Title: Proteins of corpus epididymal spermatozoa from the Eastern Grey Kangaroo (Macropus giganteus) (1 to 241 of 2896)

Spermatozoa were recovered by swim-out from the corpus, the middle segment of the epididymis, of adult Eastern Grey Kangaroos. During transit through this segment sperm continue to mature and to exchange proteins with the epididymal fluid. Proteins were identified against koala and wombat sequence databases.

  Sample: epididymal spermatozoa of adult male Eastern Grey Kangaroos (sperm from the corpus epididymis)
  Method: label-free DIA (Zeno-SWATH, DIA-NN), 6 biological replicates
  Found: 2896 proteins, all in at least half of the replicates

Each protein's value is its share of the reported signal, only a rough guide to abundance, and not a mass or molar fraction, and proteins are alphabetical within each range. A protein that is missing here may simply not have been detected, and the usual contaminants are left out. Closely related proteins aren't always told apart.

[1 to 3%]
gene_name	protein_name	matched_species
ACTB		Vombatus ursinus
AKAP4	LOW QUALITY PROTEIN: A-kinase anchor protein 4	Phascolarctos cinereus
GAPDHS	Glyceraldehyde-3-phosphate dehydrogenase	Phascolarctos cinereus
GSTM3	Glutathione S-transferase	Phascolarctos cinereus
LOC110194233	LOW QUALITY PROTEIN: histone H3-like centromeric protein CSE4	Phascolarctos cinereus
LOC110219648	Tubulin alpha chain	Phascolarctos cinereus
LOC110220137	Uncharacterized protein LOC110220137 isoform X2	Phascolarctos cinereus
LOC110220165	Histone H2B	Phascolarctos cinereus
LOC110220195	Histone H2A	Phascolarctos cinereus
LOC110220942	Alpha-1-antichymotrypsin-like isoform X1	Phascolarctos cinereus
LOC114038963	Serpin domain-containing protein	Vombatus ursinus

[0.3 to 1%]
symbol	name	organism
A0A4X2KNS0	Diazepam-binding inhibitor-like 5	Vombatus ursinus
ACTBL2	Beta-actin-like protein 2 isoform X1	Phascolarctos cinereus
ACTG2	Actin gamma 2, smooth muscle	Vombatus ursinus
ALDOA	Fructose-bisphosphate aldolase	Phascolarctos cinereus
ATP5A1	ATP synthase subunit alpha	Phascolarctos cinereus
ATP5F1A	ATP synthase subunit alpha	Vombatus ursinus
ATP5F1B	ATP synthase subunit beta	Vombatus ursinus
CA3	Carbonic anhydrase	Phascolarctos cinereus
CISD1	CDGSH iron sulfur domain 1	Vombatus ursinus
COX4I1	Cytochrome c oxidase subunit 4	Vombatus ursinus
CS	Citrate synthase	Vombatus ursinus
GAPDH	Glyceraldehyde-3-phosphate dehydrogenase	Phascolarctos cinereus
GATD3	Glutamine amidotransferase class 1 domain containing 3	Vombatus ursinus
GOT2	Aspartate aminotransferase	Vombatus ursinus
HSPA5	Endoplasmic reticulum chaperone BIP	Phascolarctos cinereus
LOC110194431	Histone H1.4-like	Phascolarctos cinereus
LOC110194448	Histone H2B type 1-B-like	Phascolarctos cinereus
LOC110200972	Glyceraldehyde-3-phosphate dehydrogenase	Phascolarctos cinereus
LOC110206557	Cytochrome c oxidase subunit 5B, mitochondrial	Phascolarctos cinereus
LOC110207506	Carboxylic ester hydrolase	Phascolarctos cinereus
LOC110218243	Glutathione S-transferase	Phascolarctos cinereus
LOC110219406	Tubulin alpha chain	Phascolarctos cinereus
LOC110223822	aldehyde dehydrogenase (NAD(+))	Phascolarctos cinereus
LOC114029414	phosphopyruvate hydratase	Vombatus ursinus
LOC114029858	DJ-1/PfpI domain-containing protein	Vombatus ursinus
LOC114040506	Malate dehydrogenase	Vombatus ursinus
LOC114045930	10 kDa heat shock protein, mitochondrial	Vombatus ursinus
P4HB	Protein disulfide-isomerase	Vombatus ursinus
PEBP1	Phosphatidylethanolamine-binding protein 1	Vombatus ursinus
PGRMC1	Membrane-associated progesterone receptor component 1	Vombatus ursinus
PRDX6	Peroxiredoxin-6	Phascolarctos cinereus
SLC25A31	ADP/ATP translocase	Phascolarctos cinereus
TPI1	Triosephosphate isomerase	Vombatus ursinus
TUBA3D		Vombatus ursinus
TUBB	Tubulin beta chain	Vombatus ursinus
TUBB2B	Tubulin beta chain	Phascolarctos cinereus
TUBB4B	Tubulin beta chain	Vombatus ursinus
TUBB6	Tubulin beta chain	Phascolarctos cinereus
YWHAE	14-3-3 protein epsilon	Vombatus ursinus

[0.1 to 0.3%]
gene	protein_name	matched_species
A0A4X2JSX4	SPTY2D1 opposite strand	Vombatus ursinus
ACAA2	3-ketoacyl-CoA thiolase, mitochondrial isoform X2	Phascolarctos cinereus
ACADM	Medium-chain specific acyl-CoA dehydrogenase, mitochondrial	Vombatus ursinus
ACADM	Medium-chain specific acyl-CoA dehydrogenase, mitochondrial	Phascolarctos cinereus
ACAT1	Acetyl-CoA acetyltransferase, mitochondrial	Phascolarctos cinereus
ACO2	Aconitate hydratase, mitochondrial	Vombatus ursinus
ACSS1	Acetyl-coenzyme A synthetase	Vombatus ursinus
AFP	Alpha-fetoprotein	Phascolarctos cinereus
AK1	Adenylate kinase isoenzyme 1	Phascolarctos cinereus
AKAP3	A-kinase anchor protein 3 isoform X1	Phascolarctos cinereus
ALDH1A3	Aldehyde dehydrogenase	Phascolarctos cinereus
ALDH2	aldehyde dehydrogenase (NAD(+))	Phascolarctos cinereus
ALDH2	aldehyde dehydrogenase (NAD(+))	Vombatus ursinus
ALDH6A1	Methylmalonate-semialdehyde/malonate-semialdehyde dehydrogenase [acylating], mitochondrial	Phascolarctos cinereus
ARF4	ADP-ribosylation factor	Vombatus ursinus
ASRGL1	Isoaspartyl peptidase/L-asparaginase	Phascolarctos cinereus
ATIC	Bifunctional purine biosynthesis protein ATIC	Vombatus ursinus
ATP5C1	ATP synthase subunit gamma	Phascolarctos cinereus
ATP5J2	ATP synthase F(0) complex subunit f, mitochondrial	Phascolarctos cinereus
ATP5PO	ATP synthase peripheral stalk subunit OSCP, mitochondrial	Vombatus ursinus
CABYR	Calcium-binding tyrosine phosphorylation-regulated protein isoform X1	Phascolarctos cinereus
CALM3	Calmodulin	Phascolarctos cinereus
CALR	Calreticulin	Phascolarctos cinereus
CCT3	T-complex protein 1 subunit gamma	Vombatus ursinus
CHID1	Chitinase domain-containing protein 1	Phascolarctos cinereus
CLU	Clusterin	Phascolarctos cinereus
CPQ	Carboxypeptidase Q	Phascolarctos cinereus
CYB5A	Cytochrome b5 type A	Vombatus ursinus
DLAT	Acetyltransferase component of pyruvate dehydrogenase complex	Phascolarctos cinereus
DLD	Dihydrolipoyl dehydrogenase	Phascolarctos cinereus
DLST	Dihydrolipoyllysine-residue succinyltransferase component of 2-oxoglutarate dehydrogenase complex, mitochondrial	Vombatus ursinus
DNAJB11	DnaJ homolog subfamily B member 11	Vombatus ursinus
DYNLL1	Dynein light chain	Vombatus ursinus
DYNLL2	Dynein light chain	Vombatus ursinus
ECHS1	Enoyl-CoA hydratase, mitochondrial	Vombatus ursinus
EEF1A1	Elongation factor 1-alpha	Phascolarctos cinereus
ETFA	Electron transfer flavoprotein subunit alpha	Phascolarctos cinereus
FKBP2	peptidylprolyl isomerase	Vombatus ursinus
GK	glycerol kinase	Phascolarctos cinereus
GLUD1	Glutamate dehydrogenase 1, mitochondrial	Phascolarctos cinereus
GNPDA1	Glucosamine-6-phosphate isomerase	Vombatus ursinus
GOT2	Aspartate aminotransferase	Phascolarctos cinereus
HADH	Hydroxyacyl-coenzyme A dehydrogenase, mitochondrial	Phascolarctos cinereus
HADH	Hydroxyacyl-coenzyme A dehydrogenase, mitochondrial	Vombatus ursinus
HADHB	Trifunctional enzyme subunit beta, mitochondrial	Phascolarctos cinereus
HEXA	Beta-hexosaminidase	Vombatus ursinus
HINT2	Histidine triad nucleotide binding protein 2	Vombatus ursinus
HSP90AA1	Heat shock protein 90 alpha family class A member 1	Vombatus ursinus
HSP90AB1	Heat shock protein HSP 90-beta	Phascolarctos cinereus
HSP90B1	Endoplasmin	Phascolarctos cinereus
HSPA2	Heat shock-related 70 kDa protein 2	Vombatus ursinus
HSPA9	Stress-70 protein, mitochondrial	Vombatus ursinus
HSPD1	60 kDa heat shock protein, mitochondrial	Vombatus ursinus
IDH3A	Isocitrate dehydrogenase [NAD] subunit, mitochondrial	Phascolarctos cinereus
ISCU	Iron-sulfur cluster assembly enzyme ISCU	Vombatus ursinus
LAMP1	Lysosome-associated membrane glycoprotein 1	Phascolarctos cinereus
LDHA	L-lactate dehydrogenase	Phascolarctos cinereus
LDHB	L-lactate dehydrogenase	Vombatus ursinus
LDHC	L-lactate dehydrogenase	Vombatus ursinus
LOC110194031	Tubulin alpha chain	Phascolarctos cinereus
LOC110195003	Hemoglobin subunit epsilon isoform X1	Phascolarctos cinereus
LOC110195022	Hemoglobin subunit beta	Phascolarctos cinereus
LOC110199299	Heat shock 70 kDa protein 1	Phascolarctos cinereus
LOC110202102	Acrosin	Phascolarctos cinereus
LOC110209309	Cytochrome P450 4A11-like	Phascolarctos cinereus
LOC110209913	Heat shock 70 kDa protein 6	Phascolarctos cinereus
LOC110213584	glutathione transferase	Phascolarctos cinereus
LOC110213720	ATP synthase peripheral stalk subunit F6, mitochondrial	Phascolarctos cinereus
LOC110220092	Histone H1.4-like	Phascolarctos cinereus
LOC110223863	aldehyde dehydrogenase (NAD(+))	Phascolarctos cinereus
LOC114037604	Phosphoglycerate kinase	Vombatus ursinus
LOC114038301	Cytochrome P450 family 2 subfamily F member 1	Vombatus ursinus
LOC114040579	A-kinase anchor 110kDa C-terminal domain-containing protein	Vombatus ursinus
LOC114043289	EF-hand domain-containing protein	Vombatus ursinus
LOC114044655	Cytochrome c oxidase subunit 7C, mitochondrial	Vombatus ursinus
LOC114046439	D-3-phosphoglycerate dehydrogenase	Vombatus ursinus
LOC114047010	Gelsolin	Vombatus ursinus
LOC114052316	aldehyde dehydrogenase (NAD(+))	Vombatus ursinus
MACROH2A1	Core histone macro-H2A	Vombatus ursinus
MIF	Macrophage migration inhibitory factor	Phascolarctos cinereus
NAAA	N-acylethanolamine-hydrolyzing acid amidase	Phascolarctos cinereus
NADSYN1	Glutamine-dependent NAD(+) synthetase	Vombatus ursinus
NAMPT	Nicotinamide phosphoribosyltransferase	Vombatus ursinus
ODF2	Outer dense fiber protein 2	Vombatus ursinus
PARK7	Parkinson disease protein 7 homolog	Phascolarctos cinereus
PDHA1	Pyruvate dehydrogenase E1 component subunit alpha	Phascolarctos cinereus
PDHB	Pyruvate dehydrogenase E1 component subunit beta	Vombatus ursinus
PDIA3	Protein disulfide-isomerase	Vombatus ursinus
PDIA4	Protein disulfide-isomerase A4	Phascolarctos cinereus
PDIA6	Protein disulfide-isomerase A6	Vombatus ursinus
PFKP	ATP-dependent 6-phosphofructokinase	Vombatus ursinus
PGK1	Phosphoglycerate kinase	Vombatus ursinus
PHB1	Prohibitin	Vombatus ursinus
PKM	Pyruvate kinase	Phascolarctos cinereus
PPIA	Peptidyl-prolyl cis-trans isomerase	Phascolarctos cinereus
PPIB	Peptidyl-prolyl cis-trans isomerase	Vombatus ursinus
PRDX5	Peroxiredoxin-5	Phascolarctos cinereus
PRDX6	Peroxiredoxin 6	Vombatus ursinus
PRKACA	cAMP-dependent protein kinase catalytic subunit alpha	Phascolarctos cinereus
PRKAR2A	cAMP-dependent protein kinase type II-alpha regulatory subunit	Phascolarctos cinereus
PRMT5	Protein arginine N-methyltransferase 5	Phascolarctos cinereus
PSMC5	26S proteasome regulatory subunit 8	Vombatus ursinus
PTGES3	Prostaglandin E synthase 3	Vombatus ursinus
RAB11B	small monomeric GTPase	Vombatus ursinus
RAB1A	small monomeric GTPase	Vombatus ursinus
RAB2B	Ras-related protein Rab-2B	Phascolarctos cinereus
RCN1	Reticulocalbin-1	Phascolarctos cinereus
ROPN1	Ropporin-1A	Phascolarctos cinereus
RPS18	Small ribosomal subunit protein uS13	Vombatus ursinus
RPS27A	Ubiquitin-ribosomal protein eS31 fusion protein	Phascolarctos cinereus
SDHA	Succinate dehydrogenase [ubiquinone] flavoprotein subunit, mitochondrial	Phascolarctos cinereus
SLC25A3	Solute carrier family 25 member 3	Phascolarctos cinereus
SLC25A6	ADP/ATP translocase	Vombatus ursinus
SMPD2	Sphingomyelin phosphodiesterase 2	Phascolarctos cinereus
SPA17	Sperm surface protein Sp17	Phascolarctos cinereus
SPTBN1	Spectrin beta chain	Phascolarctos cinereus
SRSF2	Serine/arginine-rich splicing factor 2	Phascolarctos cinereus
SUCLA2	Succinate--CoA ligase [ADP-forming] subunit beta, mitochondrial	Vombatus ursinus
UBE2N	Ubiquitin conjugating enzyme E2 N	Vombatus ursinus
UQCRC1	Cytochrome b-c1 complex subunit 1, mitochondrial	Vombatus ursinus
VAMP3	Vesicle associated membrane protein 3	Vombatus ursinus
VCP	Transitional endoplasmic reticulum ATPase	Vombatus ursinus
VDAC1	Non-selective voltage-gated ion channel VDAC1	Phascolarctos cinereus
VDAC2	Non-selective voltage-gated ion channel VDAC2	Phascolarctos cinereus
YWHAZ	14-3-3 protein zeta/delta	Phascolarctos cinereus

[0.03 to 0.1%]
gene_name	name	organism
A0A4X2K447	ATP synthase subunit alpha	Vombatus ursinus
ABCB6	ATP-binding cassette sub-family B member 6	Vombatus ursinus
ACSF2	Medium-chain acyl-CoA ligase ACSF2, mitochondrial	Phascolarctos cinereus
ACSS1	Acetyl-coenzyme A synthetase	Phascolarctos cinereus
AHCY	Adenosylhomocysteinase	Phascolarctos cinereus
AK3	GTP:AMP phosphotransferase AK3, mitochondrial	Phascolarctos cinereus
ATP5F1	ATP synthase subunit b	Phascolarctos cinereus
CAND1	Cullin associated and neddylation dissociated 1	Vombatus ursinus
CANT1	Soluble calcium-activated nucleotidase 1	Vombatus ursinus
CDC42	Cell division control protein 42 homolog	Vombatus ursinus
COPB2	Coatomer subunit beta'	Vombatus ursinus
COX6B2	Cytochrome c oxidase subunit	Vombatus ursinus
CRYZ	Crystallin zeta	Vombatus ursinus
CS	Citrate synthase	Phascolarctos cinereus
CTSC	Dipeptidyl peptidase 1	Phascolarctos cinereus
DECR1	2,4-dienoyl-CoA reductase [(3E)-enoyl-CoA-producing], mitochondrial	Vombatus ursinus
ELOB	Elongin-B	Vombatus ursinus
GANAB	Neutral alpha-glucosidase AB	Vombatus ursinus
H1-0	Histone H1.0	Vombatus ursinus
HADHA	Trifunctional enzyme subunit alpha, mitochondrial	Phascolarctos cinereus
HEXB	Beta-hexosaminidase	Phascolarctos cinereus
HEXB	Beta-hexosaminidase	Vombatus ursinus
HIBADH	3-hydroxyisobutyrate dehydrogenase	Phascolarctos cinereus
HK1	hexokinase	Vombatus ursinus
HSD17B10	3-hydroxyacyl-CoA dehydrogenase type-2	Vombatus ursinus
HSPA8	Heat shock cognate 71 kDa protein	Phascolarctos cinereus
HSPA9	Stress-70 protein, mitochondrial	Phascolarctos cinereus
HYOU1	Hypoxia up-regulated protein 1	Phascolarctos cinereus
LIPE	Hormone-sensitive lipase	Phascolarctos cinereus
LOC110194123	peptidylprolyl isomerase	Phascolarctos cinereus
LOC110204196	Histone H1.4-like	Phascolarctos cinereus
LOC114026088	Spermatid-specific manchette-related protein 1	Vombatus ursinus
LOC114029390	Syntaxin-7	Vombatus ursinus
LOC114031154	Sidoreflexin	Vombatus ursinus
LOC114034349	Cytochrome b-c1 complex subunit 7	Vombatus ursinus
LOC114047018	Glucose-6-phosphate isomerase	Vombatus ursinus
LOC114050239	Fumarate hydratase, mitochondrial	Vombatus ursinus
LOC114052323	Cytochrome b-c1 complex subunit 2, mitochondrial	Vombatus ursinus
LUM	Lumican	Vombatus ursinus
MDH1	Malate dehydrogenase	Vombatus ursinus
ME2	Malic enzyme	Vombatus ursinus
MROH1	Maestro heat like repeat family member 1	Vombatus ursinus
NME2	Nucleoside diphosphate kinase	Vombatus ursinus
OGDH	2-oxoglutarate dehydrogenase complex component E1	Vombatus ursinus
P4HA1	Prolyl 4-hydroxylase subunit alpha-1	Phascolarctos cinereus
PCYOX1	Prenylcysteine oxidase 1	Vombatus ursinus
PFN1	Profilin	Vombatus ursinus
PGAP2	Acyltransferase PGAP2	Vombatus ursinus
PHB2	Prohibitin	Phascolarctos cinereus
PMPCB	Mitochondrial-processing peptidase subunit beta	Vombatus ursinus
POR	NADPH--cytochrome P450 reductase	Vombatus ursinus
PRDX4	thioredoxin-dependent peroxiredoxin	Phascolarctos cinereus
RAN	GTP-binding nuclear protein Ran	Vombatus ursinus
RHOC	Ras homolog family member C	Vombatus ursinus
RPL13A	Large ribosomal subunit protein uL13	Phascolarctos cinereus
RPL5	Large ribosomal subunit protein uL18	Phascolarctos cinereus
RPN1	Dolichyl-diphosphooligosaccharide--protein glycosyltransferase subunit 1	Vombatus ursinus
SDHB	Succinate dehydrogenase [ubiquinone] iron-sulfur subunit, mitochondrial	Vombatus ursinus
SLC25A12	Solute carrier family 25 member 12	Vombatus ursinus
SOD2	Superoxide dismutase	Phascolarctos cinereus
SORD	Sorbitol dehydrogenase	Vombatus ursinus
TKT	Transketolase	Vombatus ursinus
TMED10	Transmembrane p24 trafficking protein 10	Vombatus ursinus
TPPP2	Tubulin polymerization-promoting protein family member 2	Phascolarctos cinereus
TRIM69	E3 ubiquitin-protein ligase TRIM69 isoform X1	Phascolarctos cinereus
YWHAQ	Tyrosine 3-monooxygenase/tryptophan 5-monooxygenase activation protein theta	Vombatus ursinus

Histones H2A and H2B, tubulins, actins and glycolytic enzymes (GAPDHS, TPI1, ALDOA) dominate the list, alongside mitochondrial components such as ATP synthase and cytochrome c oxidase subunits. Serpins, including an alpha-1-antichymotrypsin-like protein, rank high. These may come from epididymal fluid. A globin is the single most abundant protein and albumin also ranks high, so blood proteins carried over from the minced tissue make up a substantial part of this material.